Title: Protein content of wild-type mouse cerebellum at 5 months of age (rows 1–250 of 3001)

Whole cerebella were taken from 5-month-old wild-type mice, the littermate controls in a study of a sacsin (Sacs) knockout model of autosomal recessive spastic ataxia of Charlevoix-Saguenay (ARSACS). The tissue was lysed in urea and analysed by label-free LC-MS/MS. Sacsin is a very large protein expressed mainly in neurons, most highly in cerebellar Purkinje cells.

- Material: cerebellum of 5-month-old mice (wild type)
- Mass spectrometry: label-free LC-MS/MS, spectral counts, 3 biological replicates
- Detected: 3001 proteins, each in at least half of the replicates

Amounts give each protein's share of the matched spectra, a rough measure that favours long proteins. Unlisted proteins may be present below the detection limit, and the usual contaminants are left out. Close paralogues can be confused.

- Sptan1, Spectrin alpha chain, non-erythrocytic 1; 11000 ppm
- Ckb, Creatine kinase B-type; 9600 ppm
- Atp5f1b, ATP synthase F(1) complex catalytic subunit beta, mitochondrial; 9000 ppm
- Dpysl2, Dihydropyrimidinase-related protein 2; 8000 ppm
- Sptbn1, Spectrin beta chain, non-erythrocytic 1; 7500 ppm
- Atp1a2, Sodium/potassium-transporting ATPase subunit alpha-2; 6800 ppm
- Dync1h1, Cytoplasmic dynein 1 heavy chain 1; 6500 ppm
- Pkm, Pyruvate kinase PKM; 5600 ppm
- Atp5f1a, ATP synthase F(1) complex subunit alpha, mitochondrial; 5400 ppm
- Itpr1, Inositol 1,4,5-trisphosphate-gated calcium channel ITPR1; 5400 ppm
- Sptbn2, Spectrin beta chain; 5300 ppm
- Plec, Plectin; 5200 ppm
- Gapdh, Glyceraldehyde-3-phosphate dehydrogenase; 5000 ppm
- Dnm1, Dynamin-1; 4800 ppm
- Cltc, Clathrin heavy chain 1; 4300 ppm
- Ank2, Ankyrin-2; 4100 ppm
- Eno1, Alpha-enolase; 4000 ppm
- Hsp90aa1, Heat shock protein HSP 90-alpha; 3900 ppm
- Atp1a3, Sodium/potassium-transporting ATPase subunit alpha-3; 3800 ppm
- Aco2, Aconitate hydratase, mitochondrial; 3700 ppm
- Syn1, Synapsin-1; 3500 ppm
- Hspa8, Heat shock cognate 71 kDa protein; 3300 ppm
- Ppia, Peptidyl-prolyl cis-trans isomerase A; 3200 ppm
- Mbp, Myelin basic protein; 3200 ppm
- Ldhb, L-lactate dehydrogenase B chain; 3200 ppm
- Map1a, Microtubule-associated protein 1A; 3100 ppm
- Atp1a1, Sodium/potassium-transporting ATPase subunit alpha-1; 3100 ppm
- Atp2b2, Plasma membrane calcium-transporting ATPase 2; 2900 ppm
- Hk1, Hexokinase-1; 2800 ppm
- Nsf, Vesicle-fusing ATPase; 2800 ppm
- Nefm, Neurofilament medium polypeptide; 2800 ppm
- Bsn, Protein bassoon; 2800 ppm
- Nefl, Neurofilament light polypeptide; 2700 ppm
- Pgk1, Phosphoglycerate kinase 1; 2700 ppm
- Mdh2, Malate dehydrogenase, mitochondrial; 2600 ppm
- Eef1a1, Elongation factor 1-alpha 1; 2600 ppm
- Glud1, Glutamate dehydrogenase 1, mitochondrial; 2600 ppm
- Aldoc, Fructose-bisphosphate aldolase C; 2600 ppm
- Gdi1, Rab GDP dissociation inhibitor alpha; 2500 ppm
- Map6, Microtubule-associated protein 6; 2500 ppm
- Syne1, Nesprin-1; 2400 ppm
- Ckmt1, Creatine kinase U-type, mitochondrial; 2400 ppm
- Abat, 4-aminobutyrate aminotransferase, mitochondrial; 2400 ppm
- Cntn1, Contactin-1; 2300 ppm
- Eno2, Gamma-enolase; 2300 ppm
- Ina, Alpha-internexin; 2200 ppm
- Immt, MICOS complex subunit Mic60; 2200 ppm
- Sptb, Spectrin beta chain, erythrocytic; 2200 ppm
- Ogdh, 2-oxoglutarate dehydrogenase complex component E1; 2200 ppm
- Pclo, Protein piccolo; 2200 ppm
- Ncam1, Neural cell adhesion molecule 1; 2200 ppm
- Hspd1, 60 kDa heat shock protein, mitochondrial; 2200 ppm
- Uba1, Ubiquitin-like modifier-activating enzyme 1; 2100 ppm
- Got1, Aspartate aminotransferase, cytoplasmic; 2100 ppm
- Myo5a, Unconventional myosin-Va; 2100 ppm
- Aldoa, Fructose-bisphosphate aldolase A; 2100 ppm
- Epb41l3, Band 4.1-like protein 3; 2000 ppm
- Cnp, 2',3'-cyclic-nucleotide 3'-phosphodiesterase; 2000 ppm
- Atp2a2, Sarcoplasmic/endoplasmic reticulum calcium ATPase 2; 2000 ppm
- Nefh, Neurofilament heavy polypeptide; 2000 ppm
- Pygb, Glycogen phosphorylase, brain form; 2000 ppm
- Map2, Microtubule-associated protein 2; 2000 ppm
- Eef2, Elongation factor 2; 2000 ppm
- Map1b, Microtubule-associated protein 1B; 2000 ppm
- Calb1, Calbindin; 1900 ppm
- Gpi, Glucose-6-phosphate isomerase; 1900 ppm
- Hspa5, Endoplasmic reticulum chaperone BiP; 1900 ppm
- Anxa6, Annexin A6; 1900 ppm
- Got2, Aspartate aminotransferase, mitochondrial; 1900 ppm
- Atp6v1a, V-type proton ATPase catalytic subunit A; 1900 ppm
- Ywhaz, 14-3-3 protein zeta/delta; 1800 ppm
- Vdac1, Non-selective voltage-gated ion channel VDAC1; 1800 ppm
- Ank1, Ankyrin-1; 1800 ppm
- Pfkm, ATP-dependent 6-phosphofructokinase, muscle type; 1800 ppm
- Dmxl2, DmX-like protein 2; 1700 ppm
- Slc1a3, Excitatory amino acid transporter 1; 1700 ppm
- Aldh1l1, Cytosolic 10-formyltetrahydrofolate dehydrogenase; 1700 ppm
- Stip1, Stress-induced-phosphoprotein 1; 1700 ppm
- Macf1, Microtubule-actin cross-linking factor 1, isoforms 1/2/3/4; 1700 ppm
- Ap2a2, AP-2 complex subunit alpha-2; 1700 ppm
- Idh3a, Isocitrate dehydrogenase [NAD] subunit alpha, mitochondrial; 1700 ppm
- Glul, Glutamine synthetase; 1700 ppm
- Gnai2, Guanine nucleotide-binding protein G(i) subunit alpha-2; 1600 ppm
- Uqcrc1, Cytochrome b-c1 complex subunit 1, mitochondrial; 1600 ppm
- Gpd2, Glycerol-3-phosphate dehydrogenase, mitochondrial; 1600 ppm
- Plcb4, 1-phosphatidylinositol 4,5-bisphosphate phosphodiesterase; 1600 ppm
- Fasn, Fatty acid synthase; 1600 ppm
- Pdia3, Protein disulfide-isomerase A3; 1600 ppm
- Tkt, Transketolase; 1600 ppm
- Nfasc, Neurofascin; 1600 ppm
- Dlat, Dihydrolipoyllysine-residue acetyltransferase component of pyruvate dehydrogenase complex, mitochondrial; 1600 ppm
- Sh3gl2, Endophilin-A1; 1500 ppm
- Gstm1, Glutathione S-transferase Mu 1; 1500 ppm
- Pygm, Glycogen phosphorylase, muscle form; 1500 ppm
- Slc25a12, Electrogenic aspartate/glutamate antiporter SLC25A12, mitochondrial; 1500 ppm
- Lmna, Prelamin-A/C; 1500 ppm
- Ap1b1, AP-1 complex subunit beta-1; 1500 ppm
- Sfpq, Splicing factor, proline- and glutamine-rich; 1500 ppm
- Wdr1, WD repeat-containing protein 1; 1400 ppm
- Tf, Serotransferrin; 1400 ppm
- Prdx6, Peroxiredoxin-6; 1400 ppm
- Ogdhl, 2-oxoglutarate dehydrogenase-like, mitochondrial; 1400 ppm
- Lmnb2, Lamin-B2; 1400 ppm
- Dld, Dihydrolipoyl dehydrogenase, mitochondrial; 1400 ppm
- Atp2b3, Calcium-transporting ATPase; 1400 ppm
- Hspa4, Heat shock 70 kDa protein 4; 1400 ppm
- Hspa9, Stress-70 protein, mitochondrial; 1400 ppm
- Tpi1, Triosephosphate isomerase; 1400 ppm
- Hspa4l, Heat shock 70 kDa protein 4L; 1400 ppm
- Slc12a5, Solute carrier family 12 member 5; 1400 ppm
- Pdhb, Pyruvate dehydrogenase E1 component subunit beta, mitochondrial; 1400 ppm
- Slc25a4, ADP/ATP translocase 1; 1400 ppm
- Kif5c, Kinesin heavy chain isoform 5C; 1400 ppm
- Calr, Calreticulin; 1400 ppm
- Hnrnpu, Heterogeneous nuclear ribonucleoprotein U; 1400 ppm
- Lmnb1, Lamin-B1; 1400 ppm
- Calb2, Calretinin; 1400 ppm
- Pebp1, Phosphatidylethanolamine-binding protein 1; 1400 ppm
- Mapt, Microtubule-associated protein tau; 1300 ppm
- Tnr, Tenascin-R; 1300 ppm
- Septin11, Septin-11; 1300 ppm
- Uqcrc2, Cytochrome b-c1 complex subunit 2, mitochondrial; 1300 ppm
- Opa1, Dynamin-like GTPase OPA1, mitochondrial; 1300 ppm
- Gfap, Glial fibrillary acidic protein; 1300 ppm
- Prdx1, Peroxiredoxin-1; 1300 ppm
- Sucla2, Succinate--CoA ligase [ADP-forming] subunit beta, mitochondrial; 1300 ppm
- Nptn, Neuroplastin; 1300 ppm
- Synj1, Synaptojanin-1; 1300 ppm
- Gpd1, Glycerol-3-phosphate dehydrogenase [NAD(+)], cytoplasmic; 1300 ppm
- Atp5f1c, ATP synthase F(1) complex subunit gamma, mitochondrial; 1300 ppm
- Ndufs1, NADH-ubiquinone oxidoreductase 75 kDa subunit, mitochondrial; 1300 ppm
- Pgm1, Phosphoglucomutase-1; 1300 ppm
- Crmp1, Dihydropyrimidinase-related protein 1; 1300 ppm
- Prkcg, Protein kinase C gamma type; 1300 ppm
- Cadps, Calcium-dependent secretion activator 1; 1200 ppm
- Dnm1l, Dynamin-1-like protein; 1200 ppm
- Ddx5, Probable ATP-dependent RNA helicase DDX5; 1200 ppm
- Tufm, Elongation factor Tu, mitochondrial; 1200 ppm
- Idh3b, Isocitrate dehydrogenase; 1200 ppm
- Dctn1, Dynactin subunit 1; 1200 ppm
- Mdh1, Malate dehydrogenase, cytoplasmic; 1200 ppm
- Actn4, Alpha-actinin-4; 1200 ppm
- Shank1, SH3 and multiple ankyrin repeat domains protein 1; 1200 ppm
- Ndrg2, Protein NDRG2; 1200 ppm
- Srcin1, SRC kinase signaling inhibitor 1; 1200 ppm
- Pacsin1, Protein kinase C and casein kinase substrate in neurons protein 1; 1200 ppm
- Slc25a3, Solute carrier family 25 member 3; 1200 ppm
- Cct8, T-complex protein 1 subunit theta; 1100 ppm
- Homer3, Homer protein homolog 3; 1100 ppm
- Gls, Glutaminase kidney isoform, mitochondrial; 1100 ppm
- Atp6v1h, V-type proton ATPase subunit H; 1100 ppm
- Cct3, T-complex protein 1 subunit gamma; 1100 ppm
- Atp1b1, Sodium/potassium-transporting ATPase subunit beta-1; 1100 ppm
- Rtn4, Reticulon-4; 1100 ppm
- Cand1, Cullin-associated NEDD8-dissociated protein 1; 1100 ppm
- Pdha1, Pyruvate dehydrogenase E1 component subunit alpha, somatic form, mitochondrial; 1100 ppm
- Npepps, Puromycin-sensitive aminopeptidase; 1100 ppm
- Camk2b, Calcium/calmodulin-dependent protein kinase type II subunit beta; 1100 ppm
- Uchl1, Ubiquitin carboxyl-terminal hydrolase isozyme L1; 1100 ppm
- Pc, Pyruvate carboxylase, mitochondrial; 1100 ppm
- Acat1, Acetyl-CoA acetyltransferase, mitochondrial; 1100 ppm
- Slc4a4, Electrogenic sodium bicarbonate cotransporter 1; 1100 ppm
- Cs, Citrate synthase, mitochondrial; 1100 ppm
- Sdha, Succinate dehydrogenase [ubiquinone] flavoprotein subunit, mitochondrial; 1100 ppm
- Atp5pb, ATP synthase peripheral stalk subunit b, mitochondrial; 1100 ppm
- Hdgf, Hepatoma-derived growth factor; 1100 ppm
- Ldha, L-lactate dehydrogenase A chain; 1100 ppm
- Epb41l1, Band 4.1-like protein 1; 1100 ppm
- Pafah1b1, Platelet-activating factor acetylhydrolase IB subunit beta; 1000 ppm
- Ckap5, Cytoskeleton-associated protein 5; 1000 ppm
- Hsp90b1, Endoplasmin; 1000 ppm
- Ddb1, DNA damage-binding protein 1; 1000 ppm
- Grid2, Glutamate receptor ionotropic, delta-2; 1000 ppm
- Ndufv1, NADH dehydrogenase [ubiquinone] flavoprotein 1, mitochondrial; 1000 ppm
- Fh, Fumarate hydratase, mitochondrial; 1000 ppm
- Sod2, Superoxide dismutase [Mn], mitochondrial; 1000 ppm
- Rph3a, Rabphilin-3A; 1000 ppm
- Add1, Alpha-adducin; 1000 ppm
- Gnao1, Guanine nucleotide-binding protein G(o) subunit alpha; 1000 ppm
- Aldh1a1, Aldehyde dehydrogenase 1A1; 1000 ppm
- Hspa12a, Heat shock 70 kDa protein 12A; 1000 ppm
- Syn2, Synapsin-2; 1000 ppm
- Gdi2, Rab GDP dissociation inhibitor beta; 1000 ppm
- Dpysl4, Dihydropyrimidinase-related protein 4; 1000 ppm
- Arpc2, Actin-related protein 2/3 complex subunit 2; 990 ppm
- Atp1b2, Sodium/potassium-transporting ATPase subunit beta-2; 990 ppm
- Acly, ATP-citrate synthase; 990 ppm
- Trio, Triple functional domain protein; 990 ppm
- Iqsec1, IQ motif and SEC7 domain-containing protein 1; 980 ppm
- Cct5, T-complex protein 1 subunit epsilon; 980 ppm
- Cox4i1, Cytochrome c oxidase subunit 4 isoform 1, mitochondrial; 980 ppm
- Tagln3, Transgelin-3; 980 ppm
- Tln1, Talin-1; 970 ppm
- Atp6v1c1, V-type proton ATPase subunit C 1; 960 ppm
- Mthfd1, C-1-tetrahydrofolate synthase, cytoplasmic; 960 ppm
- Ehd1, EH domain-containing protein 1; 950 ppm
- Septin4, Septin-4; 950 ppm
- Sdhb, Succinate dehydrogenase [ubiquinone] iron-sulfur subunit, mitochondrial; 950 ppm
- Caskin1, Caskin-1; 950 ppm
- Ndufs2, NADH dehydrogenase [ubiquinone] iron-sulfur protein 2, mitochondrial; 940 ppm
- Pfkp, ATP-dependent 6-phosphofructokinase, platelet type; 930 ppm
- Erc1, ELKS/Rab6-interacting/CAST family member 1; 930 ppm
- Msn, Moesin; 930 ppm
- Ap2a1, AP-2 complex subunit alpha-1; 930 ppm
- Cyc1, Cytochrome c1, heme protein, mitochondrial; 930 ppm
- Dnm3, Dynamin-3; 930 ppm
- Map4, Microtubule-associated protein 4; 920 ppm
- Cct6a, T-complex protein 1 subunit zeta; 920 ppm
- Dbi, Acyl-CoA-binding protein; 920 ppm
- Aars1, Alanine--tRNA ligase, cytoplasmic; 910 ppm
- Actr3, Actin-related protein 3; 910 ppm
- Dpp6, A-type potassium channel modulatory protein DPP6; 900 ppm
- Hadha, Trifunctional enzyme subunit alpha, mitochondrial; 900 ppm
- Acsl6, Long-chain-fatty-acid--CoA ligase 6; 900 ppm
- Oxct1, Succinyl-CoA:3-ketoacid coenzyme A transferase 1, mitochondrial; 890 ppm
- Septin5, Septin-5; 890 ppm
- Dpysl5, Dihydropyrimidinase-related protein 5; 890 ppm
- Sv2a, Synaptic vesicle glycoprotein 2A; 890 ppm
- Lta4h, Leukotriene A-4 hydrolase; 890 ppm
- Arhgef33, Rho guanine nucleotide exchange factor 33; 890 ppm
- Tcp1, T-complex protein 1 subunit alpha; 880 ppm
- Dlst, Dihydrolipoyllysine-residue succinyltransferase component of 2-oxoglutarate dehydrogenase complex, mitochondrial; 880 ppm
- Dlg1, Disks large homolog 1; 880 ppm
- Rps3, Small ribosomal subunit protein uS3; 880 ppm
- Matr3, Matrin-3; 870 ppm
- Pabpc1, Polyadenylate-binding protein 1; 870 ppm
- Apoe, Apolipoprotein E; 870 ppm
- Cadm3, Cell adhesion molecule 3; 860 ppm
- Cntnap2, Contactin-associated protein-like 2; 860 ppm
- Cap1, Adenylyl cyclase-associated protein 1; 850 ppm
- Bin1, Myc box-dependent-interacting protein 1; 850 ppm
- Mapk1, Mitogen-activated protein kinase 1; 850 ppm
- Myef2, Myelin expression factor 2; 850 ppm
- Hsph1, Heat shock protein 105 kDa; 850 ppm
- Atp2a3, Sarcoplasmic/endoplasmic reticulum calcium ATPase 3; 850 ppm
- Hnrnpul2, Heterogeneous nuclear ribonucleoprotein U-like protein 2; 840 ppm
- Pcp2, Purkinje cell protein 2; 840 ppm
- Prdx5, Peroxiredoxin-5, mitochondrial; 830 ppm
- Pfn1, Profilin-1; 830 ppm
- Nos1, Nitric oxide synthase 1; 830 ppm
- Park7, Parkinson disease protein 7 homolog; 830 ppm
- Ndufb9, NADH dehydrogenase [ubiquinone] 1 beta subcomplex subunit 9; 820 ppm
- Khsrp, Far upstream element-binding protein 2; 820 ppm
- Taldo1, Transaldolase; 820 ppm
- Ptprz1, Receptor-type tyrosine-protein phosphatase zeta; 820 ppm
- Cct4, T-complex protein 1 subunit delta; 810 ppm
- Pak1, Serine/threonine-protein kinase PAK 1; 810 ppm
- Atp5po, ATP synthase peripheral stalk subunit OSCP, mitochondrial; 810 ppm
- Atp5pf, ATP synthase peripheral stalk subunit F6, mitochondrial; 810 ppm
- Idh3g, Isocitrate dehydrogenase [NAD] subunit gamma 1, mitochondrial; 810 ppm

Proteins enriched in Purkinje cells rank high, among them the IP3 receptor ITPR1, the plasma membrane calcium pump ATP2B2 and aldolase C, alongside neuronal cytoskeletal proteins such as spectrins, neurofilaments and alpha-internexin. Because the values are each protein's share of the sample's spectral counts, very large proteins such as dynein heavy chain, plectin and nesprin-1 rank higher than their molar amounts would suggest.